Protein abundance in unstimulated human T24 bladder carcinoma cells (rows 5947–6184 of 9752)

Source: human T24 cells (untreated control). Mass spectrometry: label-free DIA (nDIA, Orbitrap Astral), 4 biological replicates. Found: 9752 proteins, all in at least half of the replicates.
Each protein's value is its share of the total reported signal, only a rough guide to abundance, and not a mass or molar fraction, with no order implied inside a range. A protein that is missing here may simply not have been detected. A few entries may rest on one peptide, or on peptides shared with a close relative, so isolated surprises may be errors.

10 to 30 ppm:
gene,description
ABL1,Tyrosine-protein kinase ABL1
ACD,Adrenocortical dysplasia protein homolog
ACTR5,Actin-related protein 5
ACYP2,Acylphosphatase-2
ADAT3,Probable inactive tRNA-specific adenosine deaminase-like protein 3
AGPAT2,1-acyl-sn-glycerol-3-phosphate acyltransferase beta
AHCYL2,Adenosylhomocysteinase 3
AKTIP,AKT-interacting protein
AMBRA1,Activating molecule in BECN1-regulated autophagy protein 1
ANKRD52,Serine/threonine-protein phosphatase 6 regulatory ankyrin repeat subunit C
AP3S2,AP-3 complex subunit sigma-2
AP5S1,AP-5 complex subunit sigma-1
AP5Z1,AP-5 complex subunit zeta-1
ARG2,"Arginase-2, mitochondrial"
ARHGAP21,Rho GTPase-activating protein 21
ARL6,ADP-ribosylation factor-like protein 6
ARSB,Arylsulfatase B
ASXL2,Putative Polycomb group protein ASXL2
ATG13,Autophagy-related protein 13
ATN1,Atrophin-1
ATP11B,Phospholipid-transporting ATPase IF
BICC1,Protein bicaudal C homolog 1
BIRC2,Baculoviral IAP repeat-containing protein 2
BOD1,Biorientation of chromosomes in cell division protein 1
C10orf67,"Uncharacterized protein C10orf67, mitochondrial"
CACNA2D2,Voltage-dependent calcium channel subunit alpha-2/delta-2
CARD11,Caspase recruitment domain-containing protein 11
CCDC90B,"Coiled-coil domain-containing protein 90B, mitochondrial"
CCDC92,Coiled-coil domain-containing protein 92
CCDC9B,Coiled-coil domain-containing protein 9B
CCNL1,Cyclin-L1
CDAN1,Codanin-1
CDC26,Anaphase-promoting complex subunit CDC26
CKM,Creatine kinase M-type
CLEC2B,C-type lectin domain family 2 member B
CLK3,Dual specificity protein kinase CLK3
COL5A2,Collagen alpha-2(V) chain
COX16,"Cytochrome c oxidase assembly protein COX16 homolog, mitochondrial"
CRACR2A,EF-hand calcium-binding domain-containing protein 4B
CRTC3,CREB-regulated transcription coactivator 3
CUEDC2,CUE domain-containing protein 2
D2HGDH,"D-2-hydroxyglutarate dehydrogenase, mitochondrial"
DAGLB,Diacylglycerol lipase-beta
DDHD2,Triacylglycerol hydrolase DDHD2
DDX12P,Putative ATP-dependent DNA helicase DDX12
DGLUCY,"D-glutamate cyclase, mitochondrial"
DGUOK,"Deoxyguanosine kinase, mitochondrial"
DHTKD1,2-oxoadipate dehydrogenase complex component E1
DHX40,Probable ATP-dependent RNA helicase DHX40
DICER1,Endoribonuclease Dicer
DMAC1,Distal membrane-arm assembly complex protein 1
DOK1,Docking protein 1
DVL3,Segment polarity protein dishevelled homolog DVL-3
EBAG9,Receptor-binding cancer antigen expressed on SiSo cells
EDEM3,ER degradation-enhancing alpha-mannosidase-like protein 3
ESRP2,Epithelial splicing regulatory protein 2
ETS2,Protein C-ets-2
FAM118B,Protein FAM118B
FAM210A,Protein FAM210A
FBXL12,F-box/LRR-repeat protein 12
FCHSD1,F-BAR and double SH3 domains protein 1
FGF2,Fibroblast growth factor 2
FIG4,Polyphosphoinositide phosphatase
FOXA1,Hepatocyte nuclear factor 3-alpha
FOXP4,Forkhead box protein P4
GABPB1,GA-binding protein subunit beta-1
GALNT5,Polypeptide N-acetylgalactosaminyltransferase 5
GALNT6,Polypeptide N-acetylgalactosaminyltransferase 6
GBP7,Guanylate-binding protein 7
GET1,Guided entry of tail-anchored proteins factor 1
GFOD2,Glucose-fructose oxidoreductase domain-containing protein 2
GGT7,Glutathione hydrolase 7
GID4,Glucose-induced degradation protein 4 homolog
GORASP1,Golgi reassembly-stacking protein 1
GPATCH11,G patch domain-containing protein 11
GPSM1,G-protein-signaling modulator 1
GPX7,Glutathione peroxidase 7
GRK6,G protein-coupled receptor kinase 6
GTF2H1,General transcription factor IIH subunit 1
H2AC18,Histone H2A type 2-A
H2BK1,Histone H2B type 2-K1
HDAC8,Histone deacetylase 8
HIRA,Protein HIRA
HSCB,Iron-sulfur cluster co-chaperone protein HscB
IFI27L2,Interferon alpha-inducible protein 27-like protein 2
IFT52,Intraflagellar transport protein 52 homolog
IL17RA,Interleukin-17 receptor A
INTS15,Integrator complex subunit 15
IQCJ-SCHIP1,IQCJ-SCHIP1 readthrough transcript protein
IRF2,Interferon regulatory factor 2
IRF6,Interferon regulatory factor 6
IRF9,Interferon regulatory factor 9
ISG20,Interferon-stimulated gene 20 kDa protein
ITFG1,T-cell immunomodulatory protein
JADE2,E3 ubiquitin-protein ligase Jade-2
JMY,Junction-mediating and -regulatory protein
KCTD10,BTB/POZ domain-containing adapter for CUL3-mediated RhoA degradation protein 3
KCTD9,BTB/POZ domain-containing protein KCTD9
KDELR3,ER lumen protein-retaining receptor 3
KDM2B,Lysine-specific demethylase 2B
KIAA1671,Uncharacterized protein KIAA1671
KLF5,Krueppel-like factor 5
KLHL9,Kelch-like protein 9
L3MBTL3,Lethal(3)malignant brain tumor-like protein 3
LAGE3,EKC/KEOPS complex subunit LAGE3
LAMC2,Laminin subunit gamma-2
LAPTM5,Lysosomal-associated transmembrane protein 5
LHFPL6,LHFPL tetraspan subfamily member 6 protein
LRCH1,Leucine-rich repeat and calponin homology domain-containing protein 1
LRRC8D,Volume-regulated anion channel subunit LRRC8D
LZTR1,Leucine-zipper-like transcriptional regulator 1
MAGEA1,Melanoma-associated antigen 1
MAN2B2,Epididymis-specific alpha-mannosidase
MAST2,Microtubule-associated serine/threonine-protein kinase 2
MBD4,Methyl-CpG-binding domain protein 4
MCC,Colorectal mutant cancer protein
MED10,Mediator of RNA polymerase II transcription subunit 10
MED31,Mediator of RNA polymerase II transcription subunit 31
MITD1,MIT domain-containing protein 1
MMADHC,Cobalamin trafficking protein CblD
MON1B,Vacuolar fusion protein MON1 homolog B
MT-ND2,NADH-ubiquinone oxidoreductase chain 2
MTERF3,"Transcription termination factor 3, mitochondrial"
MTFR1L,Mitochondrial fission regulator 1-like
MTHFR,Methylenetetrahydrofolate reductase (NADPH)
MTMR3,"Phosphatidylinositol-3,5-bisphosphate 3-phosphatase MTMR3"
MTSS2,Protein MTSS 2
MYO19,Unconventional myosin-XIX
MYO1D,Unconventional myosin-Id
MYO1G,Unconventional myosin-Ig
MYO5B,Unconventional myosin-Vb
MZT2B,Mitotic-spindle organizing protein 2B
NAA80,N-alpha-acetyltransferase 80
NAB2,NGFI-A-binding protein 2
NBR1,Next to BRCA1 gene 1 protein
NCF1,Neutrophil cytosol factor 1
NCOA2,Nuclear receptor coactivator 2
NCOA6,Nuclear receptor coactivator 6
NDOR1,NADPH-dependent diflavin oxidoreductase 1
NEK1,Serine/threonine-protein kinase Nek1
NFAT5,Nuclear factor of activated T-cells 5
NME7,Nucleoside diphosphate kinase homolog 7
NOMO1,BOS complex subunit NOMO1
NRBP2,Nuclear receptor-binding protein 2
NRGN,Neurogranin
NSMCE2,E3 SUMO-protein ligase NSE2
NSRP1,Nuclear speckle splicing regulatory protein 1
OCLN,Occludin
OGFRL1,Opioid growth factor receptor-like protein 1
PCDHB8,Protocadherin beta-8
PDE8A,"High affinity cAMP-specific and IBMX-insensitive 3',5'-cyclic phosphodiesterase 8A"
PDRG1,p53 and DNA damage-regulated protein 1
PDZD8,PDZ domain-containing protein 8
PEX13,Peroxisomal membrane protein PEX13
PHF10,PHD finger protein 10
PI4K2B,Phosphatidylinositol 4-kinase type 2-beta
PIP4P2,"Type 2 phosphatidylinositol 4,5-bisphosphate 4-phosphatase"
PKD2,Polycystin-2
PLA2G4A,Cytosolic phospholipase A2
PLEKHG3,Pleckstrin homology domain-containing family G member 3
PPIP5K1,Inositol hexakisphosphate and diphosphoinositol-pentakisphosphate kinase 1
PPP1R13B,Apoptosis-stimulating of p53 protein 1
PPP1R2,Protein phosphatase inhibitor 2
PPT2,Lysosomal thioesterase PPT2
PRKAR1B,cAMP-dependent protein kinase type I-beta regulatory subunit
PSMG4,Proteasome assembly chaperone 4
PTPRE,Receptor-type tyrosine-protein phosphatase epsilon
PTX3,Pentraxin-related protein PTX3
RAB2B,Ras-related protein Rab-2B
RABL2A,Rab-like protein 2A
RAD51C,DNA repair protein RAD51 homolog 3
RAP2C,Ras-related protein Rap-2c
RB1CC1,RB1-inducible coiled-coil protein 1
RBSN,Rabenosyn-5
RECQL5,ATP-dependent DNA helicase Q5
RFK,Riboflavin kinase
RFXAP,Regulatory factor X-associated protein
RGS14,Regulator of G-protein signaling 14
RIPK4,Receptor-interacting serine/threonine-protein kinase 4
RNF169,E3 ubiquitin-protein ligase RNF169
RPS6KA5,Ribosomal protein S6 kinase alpha-5
S100A2,Protein S100-A2
SAPCD2,Suppressor APC domain-containing protein 2
SESN2,Sestrin-2
SLC11A2,Natural resistance-associated macrophage protein 2
SLC20A1,Sodium-dependent phosphate transporter 1
SLC20A2,Sodium-dependent phosphate transporter 2
SLC25A25,Mitochondrial adenyl nucleotide antiporter SLC25A25
SLC2A3,"Solute carrier family 2, facilitated glucose transporter member 3"
SLC30A5,Proton-coupled zinc antiporter SLC30A5
SLC35F6,Solute carrier family 35 member F6
SLC37A2,Glucose-6-phosphate exchanger SLC37A2
SLMAP,Sarcolemmal membrane-associated protein
SMAD5,Mothers against decapentaplegic homolog 5
SMCR8,Guanine nucleotide exchange protein SMCR8
SP1,Transcription factor Sp1
STARD3NL,STARD3 N-terminal-like protein
STXBP5,Syntaxin-binding protein 5
SUPT20H,Transcription factor SPT20 homolog
SYDE1,Rho GTPase-activating protein SYDE1
SYTL4,Synaptotagmin-like protein 4
TANK,TRAF family member-associated NF-kappa-B activator
TBC1D20,TBC1 domain family member 20
TBCK,TBC domain-containing protein kinase-like protein
TDP2,Tyrosyl-DNA phosphodiesterase 2
TDRKH,Tudor and KH domain-containing protein
TEDC1,Tubulin epsilon and delta complex protein 1
TFE3,Transcription factor E3
TGIF1,Homeobox protein TGIF1
TMEM128,Transmembrane protein 128
TMEM68,DGAT1/2-independent enzyme synthesizing storage lipids
TMEM69,Transmembrane protein 69
TOP3A,DNA topoisomerase 3-alpha
TPRN,Taperin
TRIM65,E3 ubiquitin-protein ligase TRIM65
TRMT61B,"tRNA (adenine(58)-N(1))-methyltransferase, mitochondrial"
TRPC4AP,Short transient receptor potential channel 4-associated protein
TRUB2,"Pseudouridylate synthase TRUB2, mitochondrial"
TTF2,Transcription termination factor 2
TTN,Titin
TUBGCP5,Gamma-tubulin complex component 5
TWSG1,Twisted gastrulation protein homolog 1
UGT1A8,UDP-glucuronosyltransferase 1A8
USP16,Ubiquitin carboxyl-terminal hydrolase 16
USP32,Ubiquitin carboxyl-terminal hydrolase 32
UXS1,UDP-glucuronic acid decarboxylase 1
VAMP4,Vesicle-associated membrane protein 4
WARS2,"Tryptophan--tRNA ligase, mitochondrial"
WBP4,WW domain-binding protein 4
WDR19,WD repeat-containing protein 19
WDR37,WD repeat-containing protein 37
WDR89,WD repeat-containing protein 89
WNK4,Serine/threonine-protein kinase WNK4
XAF1,XIAP-associated factor 1
YIPF6,Protein YIPF6
ZFHX3,Zinc finger homeobox protein 3
ZFYVE1,Zinc finger FYVE domain-containing protein 1
ZNF143,Zinc finger protein 143